Danio rerio septin7a – Septin [Q4V966]

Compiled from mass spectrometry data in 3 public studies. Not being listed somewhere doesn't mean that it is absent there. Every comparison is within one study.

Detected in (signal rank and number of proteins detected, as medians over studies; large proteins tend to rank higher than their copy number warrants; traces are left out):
• PAC2 cells  #360 of 6400 (1 study)
• sperm  #1200 of 4700 (1 study)
• liver  #2800 of 5200 (1 study)